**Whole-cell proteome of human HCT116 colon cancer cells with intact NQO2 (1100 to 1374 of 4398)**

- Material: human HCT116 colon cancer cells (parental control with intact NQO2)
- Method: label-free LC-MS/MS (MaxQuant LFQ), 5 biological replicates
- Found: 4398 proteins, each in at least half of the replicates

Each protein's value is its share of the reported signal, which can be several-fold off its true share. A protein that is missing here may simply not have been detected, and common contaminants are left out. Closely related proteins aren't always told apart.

| Symbol | Accession | Protein name | Abundance (%) |
| --- | --- | --- | --- |
| SH3KBP1 | Q96B97 | SH3 domain-containing kinase-binding protein 1 | 0.012 |
| SLC25A24 | Q6NUK1 | Mitochondrial adenyl nucleotide antiporter SLC25A24 | 0.012 |
| ADSS2 | P30520 | Adenylosuccinate synthetase isozyme 2 | 0.012 |
| CLINT1 | Q14677 | Clathrin interactor 1 | 0.012 |
| TPD52 | P55327 | Tumor protein D52 | 0.012 |
| RAVER1 | Q8IY67 | Ribonucleoprotein PTB-binding 1 | 0.012 |
| ANP32B | Q92688 | Acidic leucine-rich nuclear phosphoprotein 32 family member B | 0.012 |
| PGM3 | O95394 | Phosphoacetylglucosamine mutase | 0.012 |
| ITGA3 | P26006 | Integrin alpha-3 | 0.012 |
| VBP1 | P61758 | Prefoldin subunit 3 | 0.012 |
| SNRPB2 | P08579 | U2 small nuclear ribonucleoprotein B'' | 0.012 |
| CARM1 | Q86X55 | Histone-arginine methyltransferase CARM1 | 0.012 |
| ACAD9 | Q9H845 | Complex I assembly factor ACAD9, mitochondrial | 0.012 |
| CDCP1 | Q9H5V8 | CUB domain-containing protein 1 | 0.012 |
| COPS2 | P61201 | COP9 signalosome complex subunit 2 | 0.012 |
| MYH14 | Q7Z406 | Myosin-14 | 0.012 |
| SRI | P30626 | Sorcin | 0.012 |
| METAP1 | P53582 | Methionine aminopeptidase 1 | 0.012 |
| TIMM44 | O43615 | Mitochondrial import inner membrane translocase subunit TIM44 | 0.012 |
| UHRF1 | Q96T88 | E3 ubiquitin-protein ligase UHRF1 | 0.012 |
| NCKAP1 | Q9Y2A7 | Nck-associated protein 1 | 0.012 |
| DRG1 | Q9Y295 | Developmentally-regulated GTP-binding protein 1 | 0.012 |
| RFC2 | P35250 | Replication factor C subunit 2 | 0.012 |
| ABHD14B | Q96IU4 | Putative protein-lysine deacylase ABHD14B | 0.012 |
| COX5B | P10606 | Cytochrome c oxidase subunit 5B, mitochondrial | 0.012 |
| CLCC1 | Q96S66 | Chloride channel CLIC-like protein 1 | 0.012 |
| CLIP2 | Q9UDT6 | CAP-Gly domain-containing linker protein 2 | 0.012 |
| STAT1 | P42224 | Signal transducer and activator of transcription 1-alpha/beta | 0.012 |
| UNC45A | Q9H3U1 | Protein unc-45 homolog A | 0.012 |
| ACOT9 | Q9Y305 | Acyl-coenzyme A thioesterase 9, mitochondrial | 0.012 |
| CUL3 | Q13618 | Cullin-3 | 0.012 |
| EXOSC10 | Q01780 | Exosome complex component 10 | 0.012 |
| HAT1 | O14929 | Histone acetyltransferase type B catalytic subunit | 0.012 |
| NUP107 | P57740 | Nuclear pore complex protein Nup107 | 0.012 |
| NUTF2 | P61970 | Nuclear transport factor 2 | 0.012 |
| TSR1 | Q2NL82 | Pre-rRNA-processing protein TSR1 homolog | 0.012 |
| BAZ1B | Q9UIG0 | Tyrosine-protein kinase BAZ1B | 0.012 |
| SRRM1 | Q8IYB3 | Serine/arginine repetitive matrix protein 1 | 0.012 |
| NUP133 | Q8WUM0 | Nuclear pore complex protein Nup133 | 0.011 |
| PDCD6 | O75340 | Programmed cell death protein 6 | 0.011 |
| RBP1 | P09455 | Retinol-binding protein 1 | 0.011 |
| EPHX1 | P07099 | Epoxide hydrolase 1 | 0.011 |
| BZW2 | Q9Y6E2 | eIF5-mimic protein 1 | 0.011 |
| ZC3HAV1 | Q7Z2W4 | Zinc finger CCCH-type antiviral protein 1 | 0.011 |
| TMED9 | Q9BVK6 | Transmembrane emp24 domain-containing protein 9 | 0.011 |
| AIMP2 | Q13155 | Aminoacyl tRNA synthase complex-interacting multifunctional protein 2 | 0.011 |
| WDR3 | Q9UNX4 | WD repeat-containing protein 3 | 0.011 |
| SURF4 | O15260 | Surfeit locus protein 4 | 0.011 |
| GSS | P48637 | Glutathione synthetase | 0.011 |
| AHCTF1 | Q8WYP5 | Protein ELYS | 0.011 |
| CNOT1 | A5YKK6 | CCR4-NOT transcription complex subunit 1 | 0.011 |
| UTP14A | Q9BVJ6 | U3 small nucleolar RNA-associated protein 14 homolog A | 0.011 |
| MSH6 | P52701 | DNA mismatch repair protein Msh6 | 0.011 |
| GFUS | Q13630 | GDP-L-fucose synthase | 0.011 |
| DYNC1I2 | Q13409 | Cytoplasmic dynein 1 intermediate chain 2 | 0.011 |
| ELAC2 | Q9BQ52 | Zinc phosphodiesterase ELAC protein 2 | 0.011 |
| CCAR1 | Q8IX12 | Cell division cycle and apoptosis regulator protein 1 | 0.011 |
| CTSD | P07339 | Cathepsin D | 0.011 |
| CDC5L | Q99459 | Cell division cycle 5-like protein | 0.011 |
| USP10 | Q14694 | Ubiquitin carboxyl-terminal hydrolase 10 | 0.011 |
| SLC38A2 | Q96QD8 | Sodium-coupled neutral amino acid symporter 2 | 0.011 |
| CLTB | P09497 | Clathrin light chain B | 0.011 |
| TRMT10C | Q7L0Y3 | tRNA methyltransferase 10 homolog C | 0.011 |
| FKBP5 | Q13451 | Peptidyl-prolyl cis-trans isomerase FKBP5 | 0.011 |
| ATP2B1 | P20020 | Plasma membrane calcium-transporting ATPase 1 | 0.011 |
| NPC2 | P61916 | NPC intracellular cholesterol transporter 2 | 0.011 |
| DCTN1 | Q14203 | Dynactin subunit 1 | 0.011 |
| IGF2R | P11717 | Cation-independent mannose-6-phosphate receptor | 0.011 |
| PACSIN2 | Q9UNF0 | Protein kinase C and casein kinase substrate in neurons protein 2 | 0.011 |
| YTHDF2 | Q9Y5A9 | YTH domain-containing family protein 2 | 0.011 |
| SNX1 | Q13596 | Sorting nexin-1 | 0.011 |
| PDLIM5 | Q96HC4 | PDZ and LIM domain protein 5 | 0.011 |
| COPS5 | Q92905 | COP9 signalosome complex subunit 5 | 0.011 |
| ACP1 | P24666 | Low molecular weight phosphotyrosine protein phosphatase | 0.011 |
| AHNAK2 | Q8IVF2 | Protein AHNAK2 | 0.011 |
| HGS | O14964 | Hepatocyte growth factor-regulated tyrosine kinase substrate | 0.011 |
| PFDN2 | Q9UHV9 | Prefoldin subunit 2 | 0.011 |
| GRWD1 | Q9BQ67 | Glutamate-rich WD repeat-containing protein 1 | 0.011 |
| TOMM22 | Q9NS69 | Mitochondrial import receptor subunit TOM22 homolog | 0.011 |
| CMBL | Q96DG6 | Carboxymethylenebutenolidase homolog | 0.011 |
| PDXK | O00764 | Pyridoxal kinase | 0.011 |
| PLOD1 | Q02809 | Procollagen-lysine,2-oxoglutarate 5-dioxygenase 1 | 0.011 |
| BAG3 | O95817 | BAG family molecular chaperone regulator 3 | 0.011 |
| CHMP4B | Q9H444 | Charged multivesicular body protein 4b | 0.011 |
| CHERP | Q8IWX8 | Calcium homeostasis endoplasmic reticulum protein | 0.011 |
| BANF1 | O75531 | Barrier-to-autointegration factor | 0.011 |
| ITGA2 | P17301 | Integrin alpha-2 | 0.011 |
| VPS4B | O75351 | Vacuolar protein sorting-associated protein 4B | 0.011 |
| NDUFA4 | O00483 | Cytochrome c oxidase subunit NDUFA4 | 0.011 |
| AP2M1 | Q96CW1 | AP-2 complex subunit mu | 0.011 |
| ZFR | Q96KR1 | Zinc finger RNA-binding protein | 0.011 |
| TSNAX | Q99598 | Translin-associated protein X | 0.011 |
| ANKFY1 | Q9P2R3 | Rabankyrin-5 | 0.011 |
| ATP6V1C1 | P21283 | V-type proton ATPase subunit C 1 | 0.011 |
| OGA | O60502 | Protein O-GlcNAcase | 0.011 |
| VPS26A | O75436 | Vacuolar protein sorting-associated protein 26A | 0.011 |
| CPNE1 | Q99829 | Copine-1 | 0.011 |
| DLG1 | Q12959 | Disks large homolog 1 | 0.011 |
| SSR4 | P51571 | Translocon-associated protein subunit delta | 0.011 |
| CCDC6 | Q16204 | Coiled-coil domain-containing protein 6 | 0.01 |
| PDHA1 | P08559 | Pyruvate dehydrogenase E1 component subunit alpha, somatic form, mitochondrial | 0.01 |
| NHLRC2 | Q8NBF2 | NHL repeat-containing protein 2 | 0.01 |
| ELP1 | O95163 | Elongator complex protein 1 | 0.01 |
| RBM4 | Q9BWF3 | RNA-binding protein 4 | 0.01 |
| PKP2 | Q99959 | Plakophilin-2 | 0.01 |
| MTCH2 | Q9Y6C9 | Mitochondrial carrier homolog 2 | 0.01 |
| COPS3 | Q9UNS2 | COP9 signalosome complex subunit 3 | 0.01 |
| ARF5 | P84085 | ADP-ribosylation factor 5 | 0.01 |
| FKBP2 | P26885 | Peptidyl-prolyl cis-trans isomerase FKBP2 | 0.01 |
| LBR | Q14739 | Delta(14)-sterol reductase LBR | 0.01 |
| UQCRFS1/UQCRFS1P1 | P47985 | Cytochrome b-c1 complex subunit Rieske, mitochondrial | 0.01 |
| GBE1 | Q04446 | 1,4-alpha-glucan-branching enzyme | 0.01 |
| CBX5 | P45973 | Chromobox protein homolog 5 | 0.01 |
| GLRX3 | O76003 | Glutaredoxin-3 | 0.01 |
| TSFM | P43897 | Elongation factor Ts, mitochondrial | 0.01 |
| OPA1 | O60313 | Dynamin-like GTPase OPA1, mitochondrial | 0.01 |
| SEPTIN10 | Q9P0V9 | Septin-10 | 0.01 |
| ATP5F1D | P30049 | ATP synthase F(1) complex subunit delta, mitochondrial | 0.01 |
| SPAG9 | O60271 | C-Jun-amino-terminal kinase-interacting protein 4 | 0.01 |
| PSMD8 | P48556 | 26S proteasome non-ATPase regulatory subunit 8 | 0.01 |
| PDCD10 | Q9BUL8 | Programmed cell death protein 10 | 0.01 |
| DDX27 | Q96GQ7 | Probable ATP-dependent RNA helicase DDX27 | 0.01 |
| RPL37A | P61513 | Large ribosomal subunit protein eL43 | 0.01 |
| ZC3H15 | Q8WU90 | Zinc finger CCCH domain-containing protein 15 | 0.01 |
| RO60 | P10155 | RNA-binding protein RO60 | 0.01 |
| RPS29 | P62273 | Small ribosomal subunit protein uS14 | 0.01 |
| ECHS1 | P30084 | Enoyl-CoA hydratase, mitochondrial | 0.01 |
| EIF3K | Q9UBQ5 | Eukaryotic translation initiation factor 3 subunit K | 0.01 |
| CLPTM1 | O96005 | Putative lipid scramblase CLPTM1 | 0.01 |
| LARP1 | Q6PKG0 | La-related protein 1 | 0.01 |
| PUM3 | Q15397 | Pumilio homolog 3 | 0.01 |
| UGP2 | Q16851 | UTP--glucose-1-phosphate uridylyltransferase | 0.01 |
| ABCD3 | P28288 | ATP-binding cassette sub-family D member 3 | 0.01 |
| NUCB1 | Q02818 | Nucleobindin-1 | 0.01 |
| YTHDF3 | Q7Z739 | YTH domain-containing family protein 3 | 0.01 |
| HNRNPH2 | P55795 | Heterogeneous nuclear ribonucleoprotein H2 | 0.01 |
| POLR2B | P30876 | DNA-directed RNA polymerase II subunit RPB2 | 0.01 |
| SUMO1 | P63165 | Small ubiquitin-related modifier 1 | 0.01 |
| PPP2R2A | P63151 | Serine/threonine-protein phosphatase 2A 55 kDa regulatory subunit B alpha isoform | 0.01 |
| KPNA6/KPNA5 | O60684 | Importin subunit alpha-7 | 0.01 |
| STT3A | P46977 | Dolichyl-diphosphooligosaccharide--protein glycosyltransferase subunit STT3A | 0.01 |
| RECQL | P46063 | ATP-dependent DNA helicase Q1 | 0.01 |
| PTCD3 | Q96EY7 | Small ribosomal subunit protein mS39 | 0.01 |
| PRPF4 | O43172 | U4/U6 small nuclear ribonucleoprotein Prp4 | 0.01 |
| HSD17B12 | Q53GQ0 | Very-long-chain 3-oxoacyl-CoA reductase | 0.01 |
| NDUFA10 | O95299 | NADH dehydrogenase [ubiquinone] 1 alpha subcomplex subunit 10, mitochondrial | 0.01 |
| MARCKSL1 | P49006 | MARCKS-related protein | 0.01 |
| GAPVD1 | Q14C86 | GTPase-activating protein and VPS9 domain-containing protein 1 | 0.01 |
| HEXIM1 | O94992 | Protein HEXIM1 | 0.01 |
| DCTN2 | Q13561 | Dynactin subunit 2 | 0.01 |
| AFG2A | Q8NB90 | ATPase family gene 2 protein homolog A | 0.01 |
| ESF1 | Q9H501 | ESF1 homolog | 0.01 |
| KPNA4 | O00629 | Importin subunit alpha-3 | 0.01 |
| GPS1 | Q13098 | COP9 signalosome complex subunit 1 | 0.0099 |
| MRPL1 | Q9BYD6 | Large ribosomal subunit protein uL1m | 0.0099 |
| ZNF185 | O15231 | Zinc finger protein 185 | 0.0099 |
| SNRPE | P62304 | Small nuclear ribonucleoprotein E | 0.0099 |
| NLN | Q9BYT8 | Neurolysin, mitochondrial | 0.0099 |
| GNB2 | P62879 | Guanine nucleotide-binding protein G(I)/G(S)/G(T) subunit beta-2 | 0.0099 |
| NUFIP2 | Q7Z417 | FMR1-interacting protein NUFIP2 | 0.0099 |
| PSAP | P07602 | Prosaposin | 0.0099 |
| GNAS | P63092 | Guanine nucleotide-binding protein G(s) subunit alpha isoforms short | 0.0098 |
| DCTPP1 | Q9H773 | dCTP pyrophosphatase 1 | 0.0098 |
| GCSH | P23434 | Glycine cleavage system H protein, mitochondrial | 0.0098 |
| MISP | Q8IVT2 | Mitotic interactor and substrate of PLK1 | 0.0098 |
| EBNA1BP2 | Q99848 | Probable rRNA-processing protein EBP2 | 0.0098 |
| CNPY2 | Q9Y2B0 | Protein canopy homolog 2 | 0.0098 |
| ATP1B1 | P05026 | Sodium/potassium-transporting ATPase subunit beta-1 | 0.0098 |
| ERP44 | Q9BS26 | Endoplasmic reticulum resident protein 44 | 0.0098 |
| SRSF11 | Q05519 | Serine/arginine-rich splicing factor 11 | 0.0097 |
| PFN2 | P35080 | Profilin-2 | 0.0097 |
| CRK | P46108 | Adapter molecule crk | 0.0097 |
| CCDC124 | Q96CT7 | Coiled-coil domain-containing protein 124 | 0.0097 |
| YAP1 | P46937 | Transcriptional coactivator YAP1 | 0.0097 |
| AKR7A2 | O43488 | Aflatoxin B1 aldehyde reductase member 2 | 0.0097 |
| GCLM | P48507 | Glutamate--cysteine ligase regulatory subunit | 0.0096 |
| ATP5PF | P18859 | ATP synthase peripheral stalk subunit F6, mitochondrial | 0.0096 |
| TICAM2/TMED7 | Q86XR7 | TIR domain-containing adapter molecule 2 | 0.0096 |
| NANS | Q9NR45 | N-acetylneuraminate-9-phosphate synthase | 0.0096 |
| POP1 | Q99575 | Ribonucleases P/MRP protein subunit POP1 | 0.0096 |
| MOV10 | Q9HCE1 | Helicase MOV-10 | 0.0096 |
| S100A13 | Q99584 | Protein S100-A13 | 0.0096 |
| ESRP1 | Q6NXG1 | Epithelial splicing regulatory protein 1 | 0.0096 |
| CLPX | O76031 | ATP-dependent clpX-like chaperone, mitochondrial | 0.0096 |
| NUP85 | Q9BW27 | Nuclear pore complex protein Nup85 | 0.0095 |
| PEPD | P12955 | Xaa-Pro dipeptidase | 0.0095 |
| SF3A2 | Q15428 | Splicing factor 3A subunit 2 | 0.0095 |
| VMP1 | Q96GC9 | Vacuole membrane protein 1 | 0.0095 |
| DYNC1LI1 | Q9Y6G9 | Cytoplasmic dynein 1 light intermediate chain 1 | 0.0094 |
| MRPS22 | P82650 | Small ribosomal subunit protein mS22 | 0.0094 |
| BLMH | Q13867 | Bleomycin hydrolase | 0.0094 |
| GNAI3 | P08754 | Guanine nucleotide-binding protein G(i) subunit alpha-3 | 0.0094 |
| MRPL14 | Q6P1L8 | Large ribosomal subunit protein uL14m | 0.0094 |
| PRPS1 | P60891 | Ribose-phosphate pyrophosphokinase 1 | 0.0094 |
| EPS15L1 | Q9UBC2 | Epidermal growth factor receptor substrate 15-like 1 | 0.0094 |
| SCRN1 | Q12765 | Secernin-1 | 0.0094 |
| RPL38 | P63173 | Large ribosomal subunit protein eL38 | 0.0094 |
| ROCK2 | O75116 | Rho-associated protein kinase 2 | 0.0093 |
| GET3 | O43681 | ATPase GET3 | 0.0093 |
| MAT2B | Q9NZL9 | Methionine adenosyltransferase 2 subunit beta | 0.0093 |
| GTF2F2 | P13984 | General transcription factor IIF subunit 2 | 0.0093 |
| ALDH3A2 | P51648 | Aldehyde dehydrogenase family 3 member A2 | 0.0093 |
| UBE2S | Q16763 | Ubiquitin-conjugating enzyme E2 S | 0.0093 |
| NAPRT | Q6XQN6 | Nicotinate phosphoribosyltransferase | 0.0093 |
| PABPN1/BCL2L2 | Q86U42 | Polyadenylate-binding protein 2 | 0.0092 |
| WDR75 | Q8IWA0 | WD repeat-containing protein 75 | 0.0092 |
| NOL11 | Q9H8H0 | Nucleolar protein 11 | 0.0092 |
| PARP4 | Q9UKK3 | Protein mono-ADP-ribosyltransferase PARP4 | 0.0092 |
| TUBG1/TUBG2 | P23258 | Tubulin gamma-1 chain | 0.0092 |
| ALDH2 | P05091 | Aldehyde dehydrogenase, mitochondrial | 0.0092 |
| PPP1CB | P62140 | Serine/threonine-protein phosphatase PP1-beta catalytic subunit | 0.0092 |
| SRPRB | Q9Y5M8 | Signal recognition particle receptor subunit beta | 0.0092 |
| ATL3 | Q6DD88 | Atlastin-3 | 0.0092 |
| SMAP | O00193 | Small acidic protein | 0.0092 |
| CIAPIN1 | Q6FI81 | Anamorsin | 0.0091 |
| SMC2 | O95347 | Structural maintenance of chromosomes protein 2 | 0.0091 |
| WDR5 | P61964 | WD repeat-containing protein 5 | 0.0091 |
| GIGYF2 | Q6Y7W6 | GRB10-interacting GYF protein 2 | 0.0091 |
| HMOX2 | P30519 | Heme oxygenase 2 | 0.0091 |
| SLC7A5 | Q01650 | Large neutral amino acids transporter small subunit 1 | 0.0091 |
| TM9SF2 | Q99805 | Transmembrane 9 superfamily member 2 | 0.0091 |
| PRPF40A | O75400 | Pre-mRNA-processing factor 40 homolog A | 0.0091 |
| CSNK1A1 | P48729 | Casein kinase I isoform alpha | 0.0091 |
| ANLN | Q9NQW6 | Anillin | 0.0091 |
| SQSTM1 | Q13501 | Sequestosome-1 | 0.0091 |
| VTA1 | Q9NP79 | Vacuolar protein sorting-associated protein VTA1 homolog | 0.0091 |
| LSR | Q86X29 | Lipolysis-stimulated lipoprotein receptor | 0.009 |
| ADNP | Q9H2P0 | Activity-dependent neuroprotector homeobox protein | 0.009 |
| SRPRA | P08240 | Signal recognition particle receptor subunit alpha | 0.009 |
| ERLIN1 | O75477 | Erlin-1 | 0.009 |
| PPP1R7 | Q15435 | Protein phosphatase 1 regulatory subunit 7 | 0.009 |
| SLIRP | Q9GZT3 | SRA stem-loop-interacting RNA-binding protein, mitochondrial | 0.009 |
| LARP4B | Q92615 | La-related protein 4B | 0.009 |
| IDH2 | P48735 | Isocitrate dehydrogenase [NADP], mitochondrial | 0.009 |
| THUMPD1 | Q9NXG2 | THUMP domain-containing protein 1 | 0.0089 |
| ACOX1 | Q15067 | Peroxisomal acyl-coenzyme A oxidase 1 | 0.0089 |
| ACADM | P11310 | Medium-chain specific acyl-CoA dehydrogenase, mitochondrial | 0.0089 |
| EIF2AK2 | P19525 | Interferon-induced, double-stranded RNA-activated protein kinase | 0.0089 |
| ESYT2 | A0FGR8 | Extended synaptotagmin-2 | 0.0089 |
| NMD3 | Q96D46 | 60S ribosomal export protein NMD3 | 0.0089 |
| NFKB2 | Q00653 | Nuclear factor NF-kappa-B p100 subunit | 0.0088 |
| MTA2 | O94776 | Metastasis-associated protein MTA2 | 0.0088 |
| UBE2D2/UBE2D3 | P62837 | Ubiquitin-conjugating enzyme E2 D2 | 0.0088 |
| ARHGAP1 | Q07960 | Rho GTPase-activating protein 1 | 0.0088 |
| SDF4 | Q9BRK5 | 45 kDa calcium-binding protein | 0.0088 |
| SNX2 | O60749 | Sorting nexin-2 | 0.0088 |
| WDR77 | Q9BQA1 | Methylosome protein WDR77 | 0.0088 |
| NT5DC1 | Q5TFE4 | 5'-nucleotidase domain-containing protein 1 | 0.0088 |
| CD2AP | Q9Y5K6 | CD2-associated protein | 0.0088 |
| PTK7 | Q13308 | Inactive tyrosine-protein kinase 7 | 0.0088 |
| ARHGAP18 | Q8N392 | Rho GTPase-activating protein 18 | 0.0088 |
| CTBP1 | Q13363 | C-terminal-binding protein 1 | 0.0088 |
| HLA-B | P01889 | HLA class I histocompatibility antigen, B alpha chain | 0.0088 |
| VAPB | O95292 | Vesicle-associated membrane protein-associated protein B/C | 0.0087 |
| CEP290 | O15078 | Centrosomal protein of 290 kDa | 0.0087 |
| FAM98B | Q52LJ0 | Protein FAM98B | 0.0087 |
| SMCHD1 | A6NHR9 | Structural maintenance of chromosomes flexible hinge domain-containing protein 1 | 0.0087 |
| ACBD3 | Q9H3P7 | Golgi resident protein GCP60 | 0.0087 |
| RPA2 | P15927 | Replication protein A 32 kDa subunit | 0.0087 |
| PMPCB | O75439 | Mitochondrial-processing peptidase subunit beta | 0.0087 |
| POLR1G | O15446 | DNA-directed RNA polymerase I subunit RPA34 | 0.0087 |
| ECHDC1 | Q9NTX5 | Ethylmalonyl-CoA decarboxylase | 0.0087 |
| SOD2 | P04179 | Superoxide dismutase [Mn], mitochondrial | 0.0087 |
| SEC61B | P60468 | Protein transport protein Sec61 subunit beta | 0.0087 |
| SSR1 | P43307 | Translocon-associated protein subunit alpha | 0.0087 |
| ATXN2 | Q99700 | Ataxin-2 | 0.0086 |
| BYSL | Q13895 | Bystin | 0.0086 |
| TUBB4A | P04350 | Tubulin beta-4A chain | 0.0086 |
| DNAJC9 | Q8WXX5 | DnaJ homolog subfamily C member 9 | 0.0086 |
| PDE12 | Q6L8Q7 | 2',5'-phosphodiesterase 12 | 0.0086 |
| AGFG1 | P52594 | Arf-GAP domain and FG repeat-containing protein 1 | 0.0086 |
| CDK11B | P21127 | Cyclin-dependent kinase 11B | 0.0086 |
| EGFR | P00533 | Epidermal growth factor receptor | 0.0086 |
| SUCLA2 | Q9P2R7 | Succinate--CoA ligase [ADP-forming] subunit beta, mitochondrial | 0.0086 |
| GRHPR | Q9UBQ7 | Glyoxylate reductase/hydroxypyruvate reductase | 0.0085 |